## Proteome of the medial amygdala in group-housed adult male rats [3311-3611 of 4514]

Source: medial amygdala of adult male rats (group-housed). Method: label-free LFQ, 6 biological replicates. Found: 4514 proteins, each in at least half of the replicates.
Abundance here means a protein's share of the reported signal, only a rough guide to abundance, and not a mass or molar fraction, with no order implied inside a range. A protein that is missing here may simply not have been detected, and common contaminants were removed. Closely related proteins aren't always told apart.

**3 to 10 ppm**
- A0A0G2K226
- Aacs
- Aamp
- Abcb10
- Abcf1
- Acan
- Acox1
- Adcy1
- Adhfe1
- Aida
- Ak2
- Akr1b8
- Akt1s1
- Anapc5
- Ankrd28
- Ankrd34a
- Ap3m1
- Apip
- Arfip1
- Arhgef18
- Arih1
- Armcx3
- Arpc1b
- Arpin
- Arpp19
- Atpaf2
- B2m
- Babam2
- Bag2
- Bax
- Bckdk
- Brca1
- Brcc3
- Bsdc1
- Bzw2
- C10h17orf75
- C1ql3
- Cacna1a
- Camk2n2
- Ccdc85a
- Cd44
- Cdc16
- Cdc26
- Cdk5rap3
- Cfap20
- Cfap418
- Chchd2
- Chm
- Chmp1b2
- Chrm1
- Clcn4
- Clns1a
- Clpx
- Clybl
- Cnnm2
- Cnpy3
- Coa7
- Cops7b
- Copz1
- Cpd
- Cpne3
- Cpsf7
- Cracd
- Crp
- Cstf2
- Ctbp2
- Cth
- Ctss
- Dab2ip
- Dagla
- Dcun1d1
- Dcx
- Ddi2
- Ddrgk1
- Ddx46
- Derl1
- Dgat1
- Dgkz
- Dhps
- Dhx57
- Dmxl1
- Dnajc10
- Dnajc8
- Dpcd
- Dsp
- Dzank1
- Dzip3
- Edc3
- Efcab5
- Efl1
- Eif2b4
- Eif2b5
- Eif5b
- Entpd1
- F7FA68
- F8a1
- Fam117b
- Fbxl20
- Fbxo10
- Fbxo21
- Fbxo6
- Ferry3
- Fkbp15
- Fmnl1
- Fv1
- Gc
- Gfm2
- Gfod1
- Ggct
- Gmppa
- Gpcpd1
- Gramd1b
- Grid1
- Grip1
- Grk3
- Hcn4
- Hdhd5
- Hid1
- Higd2a
- Hikeshi
- Hip1
- Hspb1
- Igsf11
- Inpp5b
- Irs2
- Isoc2b
- Itch
- Itga7
- Itm2b
- Itpr3
- Jcad
- Jph3
- Kalrn
- Kcna4
- Kcna6
- Kpna1
- Lactb
- Lamb1
- Lima1
- Lims1
- Lpcat1
- Lpgat1l1
- Lpp
- Lrfn5
- Lrrfip2
- Lsm14a
- Lsm6
- Lsm8
- Ltn1
- Luc7l3
- Lzic
- Maip1
- Map2k7
- Mark4
- Mast3
- Matk
- Mdga2
- Mest
- Mmaa
- Mms19
- Mob1a
- Mogs
- Mrpl15
- Mrpl37
- Mrps34
- Mrtfa
- Mta1
- Mvb12b
- Naa30
- Nat8l
- Nbas
- Ncbp1
- Ndufaf3
- Nolc1
- Nos1ap
- Nt5c3b
- Nt5e
- Nubp1
- Nudcd2
- Nup155
- Nup62
- Nwd2
- Odr4
- Osbpl2
- Ostf1
- Oxa1l
- P4htm
- Pals1
- Pbxip1
- Pcbd2
- Pcdh8
- Pcdh9
- Pcsk2
- Pdcd4
- Pde4d
- Pigs
- Pik3r1
- Plbd2
- Plekha5
- Plrg1
- Plxnd1
- Pmch
- Pmm1
- Pmm2
- Pnpla6
- Pole
- Ppcs
- Ppif
- Ppm1b
- Ppp1r16a
- Pptc7
- Pym1
- Q505I4, UPF0235 protein C15orf40 homolog
- Rad23a
- Ralgapa1
- Rasgrp2
- Rbm15
- Rbm17
- Rbm26
- Rbsn
- Retreg2
- Rgs12
- Ric8a
- Rilpl1
- Ripor1
- Rmdn1
- Rmnd1
- Rnf31
- Rrm2b
- Rtraf
- Sacs
- Sardh
- Sat2
- Scrn2
- Sdf2
- Sec16a
- Sephs1
- Sf3a2
- Sf3b4
- Sfr1
- Shc3
- Shfl
- Shisa6
- Shoc2
- Sik2
- Skic2
- Slc25a42
- Slc6a4
- Snf8
- Sphk2
- Spryd4
- Ssrp1
- Stx4
- Sumo1
- Supt5h
- Supv3l1
- Synm
- Tacc2
- Tbc1d15
- Tbk1
- Tenm2
- Tes
- Them6
- Tmed2
- Tmem120a
- Tmem132a
- Tmem94
- Tor1aip1
- Tprkb
- Tra2a
- Trappc14
- Tsc1
- Tsc22d1
- Ttc39c
- Ttyh3
- Tub
- Tubb2b
- Txndc9
- U2surp
- Uap1
- Ube2f
- Ube2r2
- Ubl4a
- Ubxn2b
- Uqcc2
- Usp31
- Usp8
- Vamp4
- Vkorc1l1
- Vps36
- Vstm2a
- Wasf2
- Washc3
- Washc4
- Xkr4
- Xpot
- Ybx1
- Ythdf2
- Zfr2
- Zpr1
- Zw10